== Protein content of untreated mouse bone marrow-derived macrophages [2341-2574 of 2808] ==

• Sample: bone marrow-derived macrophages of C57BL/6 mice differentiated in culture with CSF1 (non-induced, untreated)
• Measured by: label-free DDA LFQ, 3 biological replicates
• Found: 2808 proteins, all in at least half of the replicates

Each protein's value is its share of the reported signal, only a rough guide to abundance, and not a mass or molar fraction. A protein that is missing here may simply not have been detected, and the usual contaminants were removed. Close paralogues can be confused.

2341. Stub1 E3 ubiquitin-protein ligase CHIP	18 ppm
2342. Ciao2b Cytosolic iron-sulfur assembly component 2B	18 ppm, seen in 2 of 3
2343. Tmem165 Putative divalent cation/proton antiporter TMEM165	18 ppm, seen in 2 of 3
2344. Eif2b4 Translation initiation factor eIF2B subunit delta	18 ppm
2345. Pwp1 Periodic tryptophan protein 1 homolog	18 ppm
2346. Ik Protein Red	18 ppm
2347. Trappc3 Trafficking protein particle complex subunit 3	18 ppm
2348. Dok3 Docking protein 3	18 ppm
2349. Nup107 Nuclear pore complex protein Nup107	18 ppm
2350. Vps37c Vacuolar protein sorting-associated protein 37C	18 ppm
2351. Oasl2 2'-5'-oligoadenylate synthase-like protein 2	18 ppm, seen in 2 of 3
2352. Afdn Afadin	18 ppm
2353. Tra2a Transformer-2 protein homolog alpha	18 ppm, seen in 2 of 3
2354. Pafah1b3 Platelet-activating factor acetylhydrolase IB subunit alpha1	18 ppm
2355. Fam177a1 Protein FAM177A1	18 ppm
2356. Ormdl2 ORM1-like protein 2	17 ppm
2357. Dgkz Diacylglycerol kinase zeta	17 ppm
2358. Elp2 Elongator complex protein 2	17 ppm
2359. Tor1a Torsin-1A	17 ppm, seen in 2 of 3
2360. Cln8 Protein CLN8	17 ppm, seen in 2 of 3
2361. Limd1 LIM domain-containing protein 1	17 ppm, seen in 2 of 3
2362. Mcub Calcium uniporter regulatory subunit MCUb, mitochondrial	17 ppm, seen in 2 of 3
2363. Mia3 Transport and Golgi organization protein 1 homolog	17 ppm
2364. Trappc4 Trafficking protein particle complex subunit 4	17 ppm, seen in 2 of 3
2365. Cd93 Complement component C1q receptor	17 ppm
2366. Daglb Diacylglycerol lipase-beta	17 ppm
2367. Apobec3 DNA dC->dU-editing enzyme APOBEC-3	17 ppm
2368. Tmem87a Transmembrane protein 87A	17 ppm
2369. Trappc5 Trafficking protein particle complex subunit 5	17 ppm
2370. Lat2 Linker for activation of T-cells family member 2	17 ppm
2371. Kif15 Kinesin-like protein KIF15	17 ppm, seen in 2 of 3
2372. Ptpre Receptor-type tyrosine-protein phosphatase epsilon	17 ppm
2373. Mbd3 Methyl-CpG-binding domain protein 3	17 ppm
2374. Nucks1 Nuclear ubiquitous casein and cyclin-dependent kinase substrate 1	17 ppm
2375. Vamp7 Vesicle-associated membrane protein 7	17 ppm
2376. Rab3d Ras-related protein Rab-3D	17 ppm, seen in 2 of 3
2377. Slc2a1 Solute carrier family 2, facilitated glucose transporter member 1	17 ppm, seen in 2 of 3
2378. Magt1 Dolichyl-diphosphooligosaccharide--protein glycosyltransferase subunit MAGT1	17 ppm, seen in 2 of 3
2379. Hpf1 Histone PARylation factor 1	17 ppm
2380. C3ar1 C3a anaphylatoxin chemotactic receptor	17 ppm
2381. Stx3 Syntaxin-3	17 ppm
2382. Afg3l2 Mitochondrial inner membrane m-AAA protease component AFG3L2	17 ppm
2383. Mgst1 Microsomal glutathione S-transferase 1	17 ppm, seen in 2 of 3
2384. Cox17 Cytochrome c oxidase copper chaperone	17 ppm
2385. Trappc2 Trafficking protein particle complex subunit 2	17 ppm, seen in 2 of 3
2386. Rela Transcription factor p65	17 ppm
2387. Eefsec Selenocysteine-specific elongation factor	17 ppm
2388. Hmgn5 High mobility group nucleosome-binding domain-containing protein 5	17 ppm
2389. Dock7 Dedicator of cytokinesis protein 7	16 ppm
2390. Nt5c3a Cytosolic 5'-nucleotidase 3A	16 ppm
2391. Heatr3 HEAT repeat-containing protein 3	16 ppm
2392. Rab11fip1 Rab11 family-interacting protein 1	16 ppm
2393. Prpsap1 Phosphoribosyl pyrophosphate synthase-associated protein 1	16 ppm
2394. Chmp6 Charged multivesicular body protein 6	16 ppm
2395. Sipa1 Signal-induced proliferation-associated protein 1	16 ppm
2396. Rala Ras-related protein Ral-A	16 ppm
2397. Usp25 Ubiquitin carboxyl-terminal hydrolase 25	16 ppm
2398. Chlsn Cholesin	16 ppm
2399. Lzic Protein LZIC	16 ppm, seen in 2 of 3
2400. Gtf2f2 General transcription factor IIF subunit 2	16 ppm
2401. Nras GTPase NRas	16 ppm, seen in 2 of 3
2402. Uqcrfs1 Cytochrome b-c1 complex subunit Rieske, mitochondrial	16 ppm
2403. Lrrfip2 Leucine-rich repeat flightless-interacting protein 2	16 ppm
2404. Sigmar1 Sigma non-opioid intracellular receptor 1	16 ppm, seen in 2 of 3
2405. Smndc1 Survival of motor neuron-related-splicing factor 30	16 ppm
2406. Thoc6 THO complex subunit 6 homolog	16 ppm, seen in 2 of 3
2407. Dok1 Docking protein 1	16 ppm, seen in 2 of 3
2408. Q8K2W9 Uncharacterized protein C14orf93 homolog	16 ppm
2409. Tbc1d5 TBC1 domain family member 5	16 ppm
2410. Hdac2 Histone deacetylase 2	16 ppm, seen in 2 of 3
2411. Pex14 Peroxisomal membrane protein PEX14	16 ppm
2412. Golga5 Golgin subfamily A member 5	16 ppm
2413. Zeb2 Zinc finger E-box-binding homeobox 2	16 ppm
2414. Gtpbp1 GTP-binding protein 1	16 ppm
2415. Ifit2 Interferon-induced protein with tetratricopeptide repeats 2	16 ppm
2416. App Amyloid-beta precursor protein	16 ppm
2417. Agpat4 1-acyl-sn-glycerol-3-phosphate acyltransferase delta	16 ppm, seen in 2 of 3
2418. Stx2 Syntaxin-2	16 ppm
2419. Peds1 Plasmanylethanolamine desaturase 1	16 ppm
2420. Prps1 Ribose-phosphate pyrophosphokinase 1	16 ppm
2421. Gosr1 Golgi SNAP receptor complex member 1	16 ppm
2422. Vps51 Vacuolar protein sorting-associated protein 51 homolog	16 ppm
2423. Exosc10 Exosome complex component 10	15 ppm, seen in 2 of 3
2424. Usp24 Ubiquitin carboxyl-terminal hydrolase 24	15 ppm
2425. Junb Transcription factor JunB	15 ppm
2426. Ikbkb Inhibitor of nuclear factor kappa-B kinase subunit beta	15 ppm
2427. Mpc2 Mitochondrial pyruvate carrier 2	15 ppm
2428. Wdr5 WD repeat-containing protein 5	15 ppm, seen in 2 of 3
2429. Smap Small acidic protein	15 ppm
2430. Vma21 Vacuolar ATPase assembly integral membrane protein Vma21	15 ppm, seen in 2 of 3
2431. Cops7b COP9 signalosome complex subunit 7b	15 ppm
2432. Atl2 Atlastin-2	15 ppm
2433. Rmdn3 Regulator of microtubule dynamics protein 3	15 ppm
2434. Ccdc43 Coiled-coil domain-containing protein 43	15 ppm
2435. Cttnbp2nl CTTNBP2 N-terminal-like protein	15 ppm
2436. Yipf4 Protein YIPF4	15 ppm
2437. Slc23a2 Solute carrier family 23 member 2	15 ppm
2438. Dhrs4 Dehydrogenase/reductase SDR family member 4	15 ppm
2439. Znfx1 NFX1-type zinc finger-containing protein 1	15 ppm
2440. Prim2 DNA primase large subunit	15 ppm
2441. Oasl1 2'-5'-oligoadenylate synthase-like protein 1	15 ppm
2442. Aldh1b1 Aldehyde dehydrogenase X, mitochondrial	15 ppm
2443. Syne3 Nesprin-3	15 ppm
2444. Hectd1 E3 ubiquitin-protein ligase HECTD1	15 ppm
2445. Rfc1 Replication factor C subunit 1	15 ppm
2446. Pola1 DNA polymerase alpha catalytic subunit	15 ppm
2447. Rae1 mRNA export factor	15 ppm, seen in 2 of 3
2448. Xpot Exportin-T	15 ppm
2449. Psen1/Psen2 Presenilin-1	15 ppm
2450. Slc66a3 Solute carrier family 66 member 3	15 ppm, seen in 2 of 3
2451. Slc12a9 Solute carrier family 12 member 9	15 ppm, seen in 2 of 3
2452. Cmas N-acylneuraminate cytidylyltransferase	15 ppm
2453. Nlrp3 NACHT, LRR and PYD domains-containing protein 3	15 ppm
2454. Vps36 Vacuolar protein-sorting-associated protein 36	14 ppm
2455. Chm Rab proteins geranylgeranyltransferase component A 1	14 ppm, seen in 2 of 3
2456. Mob4 MOB-like protein phocein	14 ppm, seen in 2 of 3
2457. Pde12 2',5'-phosphodiesterase 12	14 ppm
2458. Commd10 COMM domain-containing protein 10	14 ppm
2459. Epb41l1 Band 4.1-like protein 1	14 ppm
2460. Fam162a Protein FAM162A	14 ppm
2461. Tfe3 Transcription factor E3	14 ppm
2462. Fmr1 Fragile X messenger ribonucleoprotein 1	14 ppm
2463. Pi4ka Phosphatidylinositol 4-kinase alpha	14 ppm
2464. Wtap Pre-mRNA-splicing regulator WTAP	14 ppm
2465. Chp1 Calcineurin B homologous protein 1	14 ppm
2466. Slc4a2 Anion exchange protein 2	14 ppm
2467. Tmem120a Transmembrane protein 120A	14 ppm, seen in 2 of 3
2468. Ak3 GTP:AMP phosphotransferase AK3, mitochondrial	14 ppm
2469. Hdhd2 Haloacid dehalogenase-like hydrolase domain-containing protein 2	14 ppm
2470. Smarcc1 SWI/SNF complex subunit SMARCC1	14 ppm
2471. Eif2b1 Translation initiation factor eIF2B subunit alpha	14 ppm
2472. Spns1 Protein spinster homolog 1	14 ppm, seen in 2 of 3
2473. Slc6a6 Sodium- and chloride-dependent taurine transporter	14 ppm
2474. Cds2 Phosphatidate cytidylyltransferase 2	14 ppm, seen in 2 of 3
2475. Klhdc4 Kelch domain-containing protein 4	14 ppm
2476. Tecpr1 Tectonin beta-propeller repeat-containing protein 1	14 ppm
2477. Eif2s3y Eukaryotic translation initiation factor 2 subunit 3, Y-linked	14 ppm, seen in 2 of 3
2478. Txlna Alpha-taxilin	14 ppm
2479. Polr2h DNA-directed RNA polymerases I, II, and III subunit RPABC3	14 ppm
2480. Bola1 BolA-like protein 1	14 ppm
2481. Armc8 Armadillo repeat-containing protein 8	14 ppm
2482. Wdr77 Methylosome protein WDR77	14 ppm
2483. Spg21 Maspardin	14 ppm, seen in 2 of 3
2484. Sash1 SAM and SH3 domain-containing protein 1	14 ppm, seen in 2 of 3
2485. Pym1 Partner of Y14 and mago	14 ppm, seen in 2 of 3
2486. Card9 Caspase recruitment domain-containing protein 9	14 ppm
2487. Ppp2r5e Serine/threonine-protein phosphatase 2A 56 kDa regulatory subunit epsilon isoform	14 ppm
2488. Abca3 Phospholipid-transporting ATPase ABCA3	14 ppm
2489. Mrpl37 Large ribosomal subunit protein mL37	14 ppm
2490. Sltm SAFB-like transcription modulator	14 ppm
2491. Chtop Chromatin target of PRMT1 protein	14 ppm
2492. Glipr1 Glioma pathogenesis-related protein 1	14 ppm
2493. Clpp ATP-dependent Clp protease proteolytic subunit, mitochondrial	14 ppm, seen in 2 of 3
2494. Cd99 CD99 antigen	14 ppm, seen in 2 of 3
2495. Rp2 Protein XRP2	14 ppm, seen in 2 of 3
2496. Pir Pirin	14 ppm
2497. Strn3 Striatin-3	14 ppm
2498. Ap1s1 AP-1 complex subunit sigma-1A	13 ppm
2499. Akap10 A-kinase anchor protein 10, mitochondrial	13 ppm
2500. Golt1b Vesicle transport protein GOT1B	13 ppm
2501. Gas7 Growth arrest-specific protein 7	13 ppm, seen in 2 of 3
2502. Clec4d C-type lectin domain family 4 member D	13 ppm
2503. Psmd10 26S proteasome non-ATPase regulatory subunit 10	13 ppm
2504. Smap2 Stromal membrane-associated protein 2	13 ppm, seen in 2 of 3
2505. Rhot1 Mitochondrial Rho GTPase 1	13 ppm
2506. Pik3cg Phosphatidylinositol 4,5-bisphosphate 3-kinase catalytic subunit gamma isoform	13 ppm
2507. Sbds Ribosome maturation protein SBDS	13 ppm, seen in 2 of 3
2508. Prkcb Protein kinase C beta type	13 ppm, seen in 2 of 3
2509. Cpsf7 Cleavage and polyadenylation specificity factor subunit 7	13 ppm
2510. Ppp1r8 Nuclear inhibitor of protein phosphatase 1	13 ppm, seen in 2 of 3
2511. Plgrkt Plasminogen receptor (KT)	13 ppm
2512. Rnasel 2-5A-dependent ribonuclease	13 ppm
2513. Pes1 Pescadillo homolog	13 ppm, seen in 2 of 3
2514. Ufsp2 Ufm1-specific protease 2	13 ppm
2515. Dnajc5 DnaJ homolog subfamily C member 5	13 ppm, seen in 2 of 3
2516. Trim47 E3 ubiquitin-protein ligase TRIM47	13 ppm, seen in 2 of 3
2517. Dhcr7 7-dehydrocholesterol reductase	13 ppm
2518. Ppp4r2 Serine/threonine-protein phosphatase 4 regulatory subunit 2	13 ppm
2519. Ppp2r1b Serine/threonine-protein phosphatase 2A 65 kDa regulatory subunit A beta isoform	13 ppm
2520. Samsn1 SAM domain-containing protein SAMSN-1	13 ppm, seen in 2 of 3
2521. Nat10 RNA cytidine acetyltransferase	13 ppm
2522. Tifa TRAF-interacting protein with FHA domain-containing protein A	13 ppm
2523. Zzef1 Zinc finger ZZ-type and EF-hand domain-containing protein 1	13 ppm
2524. Cul5 Cullin-5	13 ppm, seen in 2 of 3
2525. C1qa Complement C1q subcomponent subunit A	13 ppm, seen in 2 of 3
2526. Pola2 DNA polymerase alpha subunit B	13 ppm, seen in 2 of 3
2527. Nop9 Nucleolar protein 9	13 ppm, seen in 2 of 3
2528. Vrk2 Serine/threonine-protein kinase VRK2	12 ppm
2529. Pqbp1 Polyglutamine-binding protein 1	12 ppm, seen in 2 of 3
2530. Cks1b Cyclin-dependent kinases regulatory subunit 1	12 ppm
2531. Ranbp10 Ran-binding protein 10	12 ppm
2532. Osgep tRNA N6-adenosine threonylcarbamoyltransferase	12 ppm
2533. Nck1 SH2/SH3 adapter protein Nck1	12 ppm
2534. Srxn1 Sulfiredoxin-1	12 ppm
2535. Mrto4 mRNA turnover protein 4 homolog	12 ppm
2536. Arl2 ADP-ribosylation factor-like protein 2	12 ppm
2537. Htt Huntingtin	12 ppm
2538. Tmem9b Transmembrane protein 9B	12 ppm, seen in 2 of 3
2539. Txndc9 Thioredoxin domain-containing protein 9	12 ppm, seen in 2 of 3
2540. Abcd1 ATP-binding cassette sub-family D member 1	12 ppm
2541. Myef2 Myelin expression factor 2	12 ppm
2542. Fadd FAS-associated death domain protein	12 ppm
2543. Sap18 Histone deacetylase complex subunit SAP18	12 ppm, seen in 2 of 3
2544. Mrps9 Small ribosomal subunit protein uS9m	12 ppm
2545. Ndufa13 NADH dehydrogenase [ubiquinone] 1 alpha subcomplex subunit 13	12 ppm, seen in 2 of 3
2546. Paox Peroxisomal N(1)-acetyl-spermine/spermidine oxidase	12 ppm, seen in 2 of 3
2547. Bcap29 B-cell receptor-associated protein 29	12 ppm, seen in 2 of 3
2548. Ubap2 Ubiquitin-associated protein 2	12 ppm, seen in 2 of 3
2549. Clcn5 H(+)/Cl(-) exchange transporter 5	12 ppm
2550. Nfya Nuclear transcription factor Y subunit alpha	12 ppm, seen in 2 of 3
2551. Dcxr L-xylulose reductase	12 ppm
2552. Prcp Lysosomal Pro-X carboxypeptidase	12 ppm, seen in 2 of 3
2553. Pcnp PEST proteolytic signal-containing nuclear protein	12 ppm
2554. Mrpl23 Large ribosomal subunit protein uL23m	12 ppm
2555. Sema4d Semaphorin-4D	12 ppm
2556. Ubl7 Ubiquitin-like protein 7	12 ppm
2557. Ndufa5 NADH dehydrogenase [ubiquinone] 1 alpha subcomplex subunit 5	12 ppm, seen in 2 of 3
2558. Cux1 Homeobox protein cut-like 1	12 ppm
2559. Cops9 COP9 signalosome complex subunit 9	12 ppm, seen in 2 of 3
2560. Usp8 Ubiquitin carboxyl-terminal hydrolase 8	12 ppm
2561. Ubr2 E3 ubiquitin-protein ligase UBR2	11 ppm
2562. Ogfr Opioid growth factor receptor	11 ppm
2563. Eif2b2 Translation initiation factor eIF2B subunit beta	11 ppm, seen in 2 of 3
2564. Szrd1 SUZ RNA-binding domain-containing	11 ppm
2565. Drap1 Dr1-associated corepressor	11 ppm
2566. Siae Sialate O-acetylesterase	11 ppm
2567. Mmut Methylmalonyl-CoA mutase, mitochondrial	11 ppm, seen in 2 of 3
2568. Mrpl1 Large ribosomal subunit protein uL1m	11 ppm, seen in 2 of 3
2569. Adam9 Disintegrin and metalloproteinase domain-containing protein 9	11 ppm
2570. Ndufb4 NADH dehydrogenase [ubiquinone] 1 beta subcomplex subunit 4	11 ppm
2571. Mbd2 Methyl-CpG-binding domain protein 2	11 ppm, seen in 2 of 3
2572. Ikzf1 DNA-binding protein Ikaros	11 ppm
2573. Stx8 Syntaxin-8	11 ppm, seen in 2 of 3
2574. Fn1 Fibronectin	11 ppm